Mus musculus Eapp – E2F-associated phosphoprotein [Q5BU09]

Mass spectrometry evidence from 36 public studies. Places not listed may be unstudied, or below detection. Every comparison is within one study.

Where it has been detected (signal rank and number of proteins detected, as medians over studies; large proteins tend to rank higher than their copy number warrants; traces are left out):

- spinal cord stem cell cultures	#3800 of 7700 (1 study)
- CD8+ T cells	#4000 of 7800 (2 studies, 3500 to 4500)
- round spermatids	#3600 of 6100 (2 studies, 2600 to 4500)
- pluripotent stem cells	#4000 of 7000 (1 study)
- B cells	#4200 of 7500 (1 study)
- CGR8 cells	#3900 of 6000 (1 study)
- J774A.1 cells	#3900 of 5900 (1 study)
- neural progenitor cells	#4200 of 6300 (1 study)
- embryonic stem cells	#4100 of 6100 (3 studies, 3500 to 5400)
- NIH-3T3 cells	#4400 of 6800 (1 study)
- E0771 cells	#4100 of 6000 (1 study)
- hematopoietic progenitor cells	#4400 of 6600 (1 study)
- γδT17 cells	#4200 of 6100 (1 study)
- retina	#4800 of 7700 (1 study)
- ML-1 cells	#4700 of 7000 (1 study)
- muscle stem cells	#4700 of 6900 (1 study)
- IMG microglial cells	#5000 of 7700 (2 studies, 4700 to 5400)
- T cells	#5100 of 7400 (1 study)
- testis	#6100 of 9500 (2 studies, 5600 to 6600)

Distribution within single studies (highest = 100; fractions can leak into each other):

- fractions of neural stem cells: cytosol 100, whole 53, nucleus 42

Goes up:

- LPS + IL-4 stimulation vs naive [primary B cells from mouse lymph nodes, activated in culture]: 4.8x (n=3)
- activated vs naive [primary B cells from mouse lymph nodes]: 4x (n=3)
- LPS and IL-4 (24 h) vs naive [CD19+ B cells sorted from lymph nodes of adult C57BL/6 mice]: 3.1x (n=3)
- anti-CD40 + IL-4 (40 h) vs naive [B cells purified from lymph nodes of adult C57BL/6 mice]: 1.9x (n=3)
- anti-IgM (40 h) vs naive [B cells purified from lymph nodes of adult C57BL/6 mice]: 2.5x (n=3)
- anti-IgM + anti-CD40 (40 h) vs naive [B cells purified from lymph nodes of adult C57BL/6 mice]: 3.3x (n=3)
- anti-IgM + anti-CD40 + IL-4 (40 h) vs naive [B cells purified from lymph nodes of adult C57BL/6 mice]: 3.2x (n=3)
- anti-IgM + IL-4 (40 h) vs naive [B cells purified from lymph nodes of adult C57BL/6 mice]: 3.3x (n=3)
- CD3/CD28 activation for 24 h vs non-stimulated, empty vector [primary CD4+ T cells from mice transduced with an empty vector]: 1.7x (n=4)
- CD3/CD28 activation for 48 h vs non-stimulated, empty vector [primary CD4+ T cells from mice transduced with an empty vector]: 1.6x (n=4)
- CD3/CD28 stimulation for 48 h vs not stimulated, Foxk1 knockout [CD8+ T cells from wild-type mice]: 3x (n=4)
- 72 h vs 0 h [mouse embryonic stem cell-derived gastruloids]: 1.6x (n=3)
- cerulein-induced acute pancreatitis vs sham [pancreas of mice]: 1.7x (n=6)
- Psmb7 knockout vs ROSA control knockout, untreated [RAW264.7-Dox-Cas9 mouse macrophage cells with Cas9 induced by doxycycline]: 2.7x (n=3)
- Psmb7 knockout vs ROSA control knockout, both stimulated with LPS [RAW264.7-Dox-Cas9 mouse macrophage cells with Cas9 induced by doxycycline]: 1.7x (n=3)
- zygotene vs leptotene spermatocytes [sorted male germ cells from mouse testis]: 1.7x (n=3)

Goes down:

- MYCi361 vs untreated, both activated [primary B cells from mouse lymph nodes]: 1.6x (n=3)
- CYLD-deficient vs wild-type, day 4 of reprogramming [mouse embryonic fibroblasts and early iPSC colonies during reprogramming with Yamanaka factors]: 1.5x (n=3)
- 200 nM halofuginone (5 h) vs untreated, in eIF2α A/A cells [mouse embryonic fibroblasts with non-phosphorylatable eIF2α (S51A, A/A)]: 1.4x (n=2)
- Ctu1 knockout vs control, both with 50 nM rapamycin [mouse EPP2 pancreatic cancer cells with doxycycline-induced Cas9]: 2.1x (n=5)
- 50 nM rapamycin (40 h) vs DMSO in Ctu1 knockout cells [mouse EPP2 pancreatic cancer cells with doxycycline-induced Cas9]: 1.6x (n=5)
- 4 weeks vs 1 week of age [spleen of C57BL/6J mice]: 1.7x (n=10)
- 8 weeks vs 4 weeks of age [spleen of C57BL/6J mice]: 1.9x (n=10)

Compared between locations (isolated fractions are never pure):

- nucleus vs cytosol [mouse neural stem cells]: 2.4x lower (n=4)